**Putative clathrin assembly protein At1g14910 (At1g14910) in Arabidopsis thaliana**

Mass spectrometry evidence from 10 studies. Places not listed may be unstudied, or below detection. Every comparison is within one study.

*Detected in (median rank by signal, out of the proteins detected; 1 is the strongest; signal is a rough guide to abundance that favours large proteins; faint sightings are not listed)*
  shoot	#2000 of 6000 (3 studies, 1300 to 2200)
  root	#2400 of 7100 (4 studies, 1600 to 3900)
  seedling	#2600 of 5800 (3 studies, 1600 to 3700)
  seed	#5000 of 7800 (1 study)

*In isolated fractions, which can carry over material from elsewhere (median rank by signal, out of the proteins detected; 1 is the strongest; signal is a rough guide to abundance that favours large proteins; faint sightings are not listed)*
  cultured cells, clathrin-coated vesicles	#630 of 3400 (1 study)

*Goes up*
  carbon starvation vs control with carbon, in atg5 knockout, in Arabidopsis thaliana plants: 1.8-fold (n=4)

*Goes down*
  48 h phosphate resupply vs continued phosphate starvation, in shoots of Arabidopsis thaliana seedlings: 2.3-fold (n=4)
  nitrogen starvation vs control with nitrogen, in atg8 nine-gene mutant, in Arabidopsis thaliana plants: 1.6-fold (n=4)

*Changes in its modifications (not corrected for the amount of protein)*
  K175 ubiquitination (K-ε-GG) (P94017): dexamethasone (10 µM, 6 h, VND7 induction) vs mock, in VND7-VP16-GR line, in 10-day-old Arabidopsis thaliana seedlings: 2-fold higher (n=4)